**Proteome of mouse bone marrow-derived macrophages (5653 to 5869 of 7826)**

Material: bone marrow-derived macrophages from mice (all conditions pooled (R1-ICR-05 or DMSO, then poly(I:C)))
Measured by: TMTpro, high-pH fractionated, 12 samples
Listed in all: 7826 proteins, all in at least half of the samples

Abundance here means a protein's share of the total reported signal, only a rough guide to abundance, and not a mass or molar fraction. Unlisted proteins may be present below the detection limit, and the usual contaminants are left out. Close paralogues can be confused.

| rank | gene | protein name | amount (ppm) |
| --- | --- | --- | --- |
| 5653 | Bcs1l | Mitochondrial chaperone BCS1 | 24 |
| 5654 | Med7 | Mediator of RNA polymerase II transcription subunit 7 | 24 |
| 5655 | Cnst | Consortin | 24 |
| 5656 | Pagr1a | PAXIP1-associated glutamate-rich protein 1A | 24 |
| 5657 | Hacl1 | 2-hydroxyacyl-CoA lyase 1 | 24 |
| 5658 | Fam20c | Extracellular serine/threonine protein kinase FAM20C | 24 |
| 5659 | Slc26a11 | Sodium-independent sulfate anion transporter | 24 |
| 5660 | Nup43 | Nucleoporin Nup43 | 24 |
| 5661 | Slc6a12 | Sodium- and chloride-dependent betaine transporter | 24 |
| 5662 | Cmss1 | Protein CMSS1 | 24 |
| 5663 | Tifa | TRAF-interacting protein with FHA domain-containing protein A | 24 |
| 5664 | Mical2 | [F-actin]-monooxygenase MICAL2 | 24 |
| 5665 | Mpv17 | Mitochondrial inner membrane protein Mpv17 | 24 |
| 5666 | Mrps24 | Small ribosomal subunit protein uS3m | 24 |
| 5667 | Q9D7E4 | UPF0449 protein C19orf25 homolog | 24 |
| 5668 | Gas2l1 | GAS2-like protein 1 | 24 |
| 5669 | Hvcn1 | Voltage-gated hydrogen channel 1 | 24 |
| 5670 | Tmem63b | Mechanosensitive cation channel TMEM63B | 24 |
| 5671 | Esco2 | N-acetyltransferase ESCO2 | 24 |
| 5672 | Ntaq1 | Protein N-terminal glutamine amidohydrolase | 24 |
| 5673 | Dhx32 | Putative pre-mRNA-splicing factor ATP-dependent RNA helicase DHX32 | 24 |
| 5674 | Pcmtd1 | Protein-L-isoaspartate O-methyltransferase domain-containing protein 1 | 24 |
| 5675 | Prodh | Proline dehydrogenase 1, mitochondrial | 24 |
| 5676 | Zfp292 | Zinc finger protein 292 | 24 |
| 5677 | Depdc5 | GATOR1 complex protein DEPDC5 | 24 |
| 5678 | Dhx40 | Probable ATP-dependent RNA helicase DHX40 | 24 |
| 5679 | Mtrr | Methionine synthase reductase | 24 |
| 5680 | Apc | Adenomatous polyposis coli protein | 24 |
| 5681 | Pnpo | Pyridoxine-5'-phosphate oxidase | 24 |
| 5682 | Nme4 | Nucleoside diphosphate kinase, mitochondrial | 24 |
| 5683 | Sco2 | Protein SCO2 homolog, mitochondrial | 24 |
| 5684 | Tnks | Poly [ADP-ribose] polymerase tankyrase-1 | 24 |
| 5685 | Dennd6a | Protein DENND6A | 24 |
| 5686 | Spc24 | Kinetochore protein Spc24 | 24 |
| 5687 | Timm10b | Mitochondrial import inner membrane translocase subunit Tim10 B | 24 |
| 5688 | Smim12 | Small integral membrane protein 12 | 24 |
| 5689 | Znrf2 | E3 ubiquitin-protein ligase ZNRF2 | 23 |
| 5690 | Caskin2 | Caskin-2 | 23 |
| 5691 | Suv39h1 | Histone-lysine N-methyltransferase SUV39H1 | 23 |
| 5692 | Mettl14 | N(6)-adenosine-methyltransferase non-catalytic subunit METTL14 | 23 |
| 5693 | Coa3 | Cytochrome c oxidase assembly factor 3 homolog, mitochondrial | 23 |
| 5694 | Siva1 | Apoptosis regulatory protein Siva | 23 |
| 5695 | Mtg1 | Mitochondrial ribosome-associated GTPase 1 | 23 |
| 5696 | Csf2rb | Cytokine receptor common subunit beta | 23 |
| 5697 | Pou2f1 | POU domain, class 2, transcription factor 1 | 23 |
| 5698 | Tmem70 | Transmembrane protein 70, mitochondrial | 23 |
| 5699 | Ndst1 | Bifunctional heparan sulfate N-deacetylase/N-sulfotransferase 1 | 23 |
| 5700 | Znrd2 | Protein ZNRD2 | 23 |
| 5701 | Zng1 | Zinc-regulated GTPase metalloprotein activator 1 | 23 |
| 5702 | Smarcd1 | SWI/SNF-related matrix-associated actin-dependent regulator of chromatin subfamily D member 1 | 23 |
| 5703 | Hps1 | BLOC-3 complex member HPS1 | 23 |
| 5704 | Ncam1 | Neural cell adhesion molecule 1 | 23 |
| 5705 | Zcchc17 | Zinc finger CCHC domain-containing protein 17 | 23 |
| 5706 | Smyd3 | Histone-lysine N-methyltransferase SMYD3 | 23 |
| 5707 | Mtnd5 | NADH-ubiquinone oxidoreductase chain 5 | 23 |
| 5708 | Dpy19l1 | Protein C-mannosyl-transferase DPY19L1 | 23 |
| 5709 | Cdk10 | Cyclin-dependent kinase 10 | 23 |
| 5710 | Traf5 | TNF receptor-associated factor 5 | 23 |
| 5711 | Wrap53 | Telomerase Cajal body protein 1 | 23 |
| 5712 | Ghitm | Growth hormone-inducible transmembrane protein | 23 |
| 5713 | Myl6b | Myosin light chain 6B | 23 |
| 5714 | Znf219 | Zinc finger protein 219 | 23 |
| 5715 | Ddx28 | Probable ATP-dependent RNA helicase DDX28 | 23 |
| 5716 | Septin5 | Septin-5 | 23 |
| 5717 | Slc66a3 | Solute carrier family 66 member 3 | 23 |
| 5718 | Sowahc | Ankyrin repeat domain-containing protein SOWAHC | 23 |
| 5719 | Itpkc | Inositol-trisphosphate 3-kinase C | 23 |
| 5720 | Polr1d | DNA-directed RNA polymerases I and III subunit RPAC2 | 23 |
| 5721 | Mettl18 | Histidine protein methyltransferase 1 homolog | 23 |
| 5722 | Adat2 | tRNA-specific adenosine deaminase 2 | 23 |
| 5723 | Mvk | Mevalonate kinase | 23 |
| 5724 | Brms1l | Breast cancer metastasis-suppressor 1-like protein | 23 |
| 5725 | Sirt7 | NAD-dependent protein deacetylase sirtuin-7 | 23 |
| 5726 | Cpsf4 | Cleavage and polyadenylation specificity factor subunit 4 | 23 |
| 5727 | Slc25a30 | Kidney mitochondrial carrier protein 1 | 23 |
| 5728 | Mrpl18 | Large ribosomal subunit protein uL18m | 23 |
| 5729 | Map4k2 | Mitogen-activated protein kinase kinase kinase kinase 2 | 23 |
| 5730 | Jade2 | E3 ubiquitin-protein ligase Jade-2 | 23 |
| 5731 | Myl9 | Myosin regulatory light polypeptide 9 | 23 |
| 5732 | Adprm | Manganese-dependent ADP-ribose/CDP-alcohol diphosphatase | 23 |
| 5733 | Fancd2 | Fanconi anemia group D2 protein homolog | 23 |
| 5734 | Cep120 | Centrosomal protein of 120 kDa | 23 |
| 5735 | Rabif | Guanine nucleotide exchange factor MSS4 | 23 |
| 5736 | Rad1 | Cell cycle checkpoint protein RAD1 | 23 |
| 5737 | Mob3c | MOB kinase activator 3C | 23 |
| 5738 | Usp33 | Ubiquitin carboxyl-terminal hydrolase 33 | 23 |
| 5739 | Nipa2 | Magnesium transporter NIPA2 | 23 |
| 5740 | Ing4 | Inhibitor of growth protein 4 | 23 |
| 5741 | Mrpl55 | Large ribosomal subunit protein mL55 | 23 |
| 5742 | Bcar3 | Breast cancer anti-estrogen resistance protein 3 homolog | 23 |
| 5743 | Mocs2 | Molybdopterin synthase sulfur carrier subunit | 23 |
| 5744 | Agap2 | Arf-GAP with GTPase, ANK repeat and PH domain-containing protein 2 | 23 |
| 5745 | Myo6 | Unconventional myosin-VI | 23 |
| 5746 | Kdm3a | Lysine-specific demethylase 3A | 23 |
| 5747 | Kdm1b | Lysine-specific histone demethylase 1B | 23 |
| 5748 | Irf7 | Interferon regulatory factor 7 | 23 |
| 5749 | Psmg3 | Proteasome assembly chaperone 3 | 23 |
| 5750 | Ulk3 | Serine/threonine-protein kinase ULK3 | 22 |
| 5751 | Tnrc6a | Trinucleotide repeat-containing gene 6A protein | 22 |
| 5752 | Nckap5l | Nck-associated protein 5-like | 22 |
| 5753 | Tceanc2 | Transcription elongation factor A N-terminal and central domain-containing protein 2 | 22 |
| 5754 | Etnk1 | Ethanolamine kinase 1 | 22 |
| 5755 | Ttpal | Alpha-tocopherol transfer protein-like | 22 |
| 5756 | Resf1 | Retroelement silencing factor 1 | 22 |
| 5757 | Arln | Sarcoplasmic/endoplasmic reticulum calcium ATPase regulator ARLN | 22 |
| 5758 | Rapgef2 | Rap guanine nucleotide exchange factor 2 | 22 |
| 5759 | Pawr | PRKC apoptosis WT1 regulator protein | 22 |
| 5760 | Tmem19 | Transmembrane protein 19 | 22 |
| 5761 | Mgme1 | Mitochondrial genome maintenance exonuclease 1 | 22 |
| 5762 | Eef1akmt4 | EEF1A lysine methyltransferase 4 | 22 |
| 5763 | Ly75 | Lymphocyte antigen 75 | 22 |
| 5764 | Rab28 | Ras-related protein Rab-28 | 22 |
| 5765 | Nfyb | Nuclear transcription factor Y subunit beta | 22 |
| 5766 | Csnk1d | Casein kinase I isoform delta | 22 |
| 5767 | Raet1d | Retinoic acid early-inducible protein 1-delta | 22 |
| 5768 | Tada3 | Transcriptional adapter 3 | 22 |
| 5769 | Snupn | Snurportin-1 | 22 |
| 5770 | Gen1 | Flap endonuclease GEN homolog 1 | 22 |
| 5771 | Mars2 | Methionine--tRNA ligase, mitochondrial | 22 |
| 5772 | Brf1 | Transcription factor IIIB 90 kDa subunit | 22 |
| 5773 | Poc1a | POC1 centriolar protein homolog A | 22 |
| 5774 | Dennd11 | DENN domain-containing protein 11 | 22 |
| 5775 | Mbd3 | Methyl-CpG-binding domain protein 3 | 22 |
| 5776 | Atraid | All-trans retinoic acid-induced differentiation factor | 22 |
| 5777 | Tm6sf1 | Transmembrane 6 superfamily member 1 | 22 |
| 5778 | Pgk2 | Phosphoglycerate kinase 2 | 22 |
| 5779 | Cntrob | Centrobin | 22 |
| 5780 | P3h4 | Endoplasmic reticulum protein SC65 | 22 |
| 5781 | Pde6d | Retinal rod rhodopsin-sensitive cGMP 3',5'-cyclic phosphodiesterase subunit delta | 22 |
| 5782 | Plekha1 | Pleckstrin homology domain-containing family A member 1 | 22 |
| 5783 | L2hgdh | L-2-hydroxyglutarate dehydrogenase, mitochondrial | 22 |
| 5784 | Atxn7l3b | Ataxin-7-like protein 3B | 22 |
| 5785 | Ap5b1 | AP-5 complex subunit beta-1 | 22 |
| 5786 | Pigb | GPI alpha-1,2-mannosyltransferase 3 | 22 |
| 5787 | Taf5l | TAF5-like RNA polymerase II p300/CBP-associated factor-associated factor 65 kDa subunit 5L | 22 |
| 5788 | Tulp3 | Tubby-related protein 3 | 22 |
| 5789 | Ccnl1 | Cyclin-L1 | 22 |
| 5790 | Enah | Protein enabled homolog | 22 |
| 5791 | Prmt6 | Protein arginine N-methyltransferase 6 | 22 |
| 5792 | Chsy1 | Chondroitin sulfate synthase 1 | 22 |
| 5793 | Lats2 | Serine/threonine-protein kinase LATS2 | 22 |
| 5794 | Bpgm | Bisphosphoglycerate mutase | 22 |
| 5795 | Med13 | Mediator of RNA polymerase II transcription subunit 13 | 22 |
| 5796 | Kif3c | Kinesin-like protein KIF3C | 22 |
| 5797 | Fchsd1 | F-BAR and double SH3 domains protein 1 | 22 |
| 5798 | Rpl39 | Large ribosomal subunit protein eL39 | 22 |
| 5799 | Nsl1 | Kinetochore-associated protein NSL1 homolog | 22 |
| 5800 | Gatc | Glutamyl-tRNA(Gln) amidotransferase subunit C, mitochondrial | 22 |
| 5801 | Abhd5 | 1-acylglycerol-3-phosphate O-acyltransferase ABHD5 | 22 |
| 5802 | Nbr1 | Next to BRCA1 gene 1 protein | 22 |
| 5803 | Wdr13 | WD repeat-containing protein 13 | 22 |
| 5804 | Orc4 | Origin recognition complex subunit 4 | 22 |
| 5805 | Slc30a6 | Zinc transporter 6 | 22 |
| 5806 | Akirin2 | Akirin-2 | 22 |
| 5807 | Xxylt1 | Xyloside xylosyltransferase 1 | 22 |
| 5808 | Mrpl42 | Large ribosomal subunit protein mL42 | 22 |
| 5809 | Spag5 | Sperm-associated antigen 5 | 22 |
| 5810 | Selenos | Selenoprotein S | 22 |
| 5811 | Nudt12 | NAD-capped RNA hydrolase NUDT12 | 22 |
| 5812 | Akt1s1 | Proline-rich AKT1 substrate 1 | 22 |
| 5813 | Phka1 | Phosphorylase b kinase regulatory subunit alpha, skeletal muscle isoform | 22 |
| 5814 | Tspan6 | Tetraspanin-6 | 22 |
| 5815 | Phaf1 | Phagosome assembly factor 1 | 22 |
| 5816 | Eif2ak3 | Eukaryotic translation initiation factor 2-alpha kinase 3 | 22 |
| 5817 | Cep76 | Centrosomal protein of 76 kDa | 22 |
| 5818 | Cenps | Centromere protein S | 22 |
| 5819 | Prtn3 | Myeloblastin | 22 |
| 5820 | Arid3a | AT-rich interactive domain-containing protein 3A | 22 |
| 5821 | Gstt2 | Glutathione S-transferase theta-2 | 22 |
| 5822 | Npat | Protein NPAT | 22 |
| 5823 | Cyth1 | Cytohesin-1 | 22 |
| 5824 | Xaf1 | XIAP-associated factor 1 | 22 |
| 5825 | Tprn | Taperin | 21 |
| 5826 | Gpcpd1 | Glycerophosphocholine phosphodiesterase GPCPD1 | 21 |
| 5827 | Shq1 | Protein SHQ1 homolog | 21 |
| 5828 | Ttyh2 | Protein tweety homolog 2 | 21 |
| 5829 | Farp1 | FERM, ARHGEF and pleckstrin domain-containing protein 1 | 21 |
| 5830 | Chd1l | Chromodomain-helicase-DNA-binding protein 1-like | 21 |
| 5831 | Spice1 | Spindle and centriole-associated protein 1 | 21 |
| 5832 | Mysm1 | Deubiquitinase MYSM1 | 21 |
| 5833 | Cept1 | Choline/ethanolaminephosphotransferase 1 | 21 |
| 5834 | Slc25a16 | Solute carrier family 25 member 16 | 21 |
| 5835 | Cavin1 | Caveolae-associated protein 1 | 21 |
| 5836 | Mettl2 | tRNA N(3)-cytidine methyltransferase METTL2 | 21 |
| 5837 | Dmac1 | Distal membrane-arm assembly complex protein 1 | 21 |
| 5838 | Q8BGC1 | UPF0489 protein C5orf22 homolog | 21 |
| 5839 | Gemin8 | Gem-associated protein 8 | 21 |
| 5840 | Ubp1 | Upstream-binding protein 1 | 21 |
| 5841 | Gtf2h1 | General transcription factor IIH subunit 1 | 21 |
| 5842 | Gpc4 | Glypican-4 | 21 |
| 5843 | Bcat1 | Branched-chain-amino-acid aminotransferase, cytosolic | 21 |
| 5844 | Ttl | Tubulin--tyrosine ligase | 21 |
| 5845 | Mef2a | Myocyte-specific enhancer factor 2A | 21 |
| 5846 | Gtf2h2 | General transcription factor IIH subunit 2 | 21 |
| 5847 | Knop1 | Lysine-rich nucleolar protein 1 | 21 |
| 5848 | Hax1 | HCLS1-associated protein X-1 | 21 |
| 5849 | Dnm3 | Dynamin-3 | 21 |
| 5850 | Mis12 | Protein MIS12 homolog | 21 |
| 5851 | Pag1 | Phosphoprotein associated with glycosphingolipid-enriched microdomains 1 | 21 |
| 5852 | Znf800 | Zinc finger protein 800 | 21 |
| 5853 | Isg20l2 | Interferon-stimulated 20 kDa exonuclease-like 2 | 21 |
| 5854 | Mterf4 | Transcription termination factor 4, mitochondrial | 21 |
| 5855 | Edem2 | ER degradation-enhancing alpha-mannosidase-like protein 2 | 21 |
| 5856 | Mcrs1 | Microspherule protein 1 | 21 |
| 5857 | Csad | Cysteine sulfinic acid decarboxylase | 21 |
| 5858 | Aptx | Aprataxin | 21 |
| 5859 | Tent5a | Terminal nucleotidyltransferase 5A | 21 |
| 5860 | Rfx5 | DNA-binding protein Rfx5 | 21 |
| 5861 | Jarid2 | Protein Jumonji | 21 |
| 5862 | Cntln | Centlein | 21 |
| 5863 | Rnf141 | RING finger protein 141 | 21 |
| 5864 | Cnot7 | CCR4-NOT transcription complex subunit 7 | 21 |
| 5865 | Pank3 | Pantothenate kinase 3 | 21 |
| 5866 | Ilrun | Protein ILRUN | 21 |
| 5867 | Znf703 | Zinc finger protein 703 | 21 |
| 5868 | Cox4i2 | Cytochrome c oxidase subunit 4 isoform 2, mitochondrial | 21 |
| 5869 | St8sia4 | CMP-N-acetylneuraminate-poly-alpha-2,8-sialyltransferase | 21 |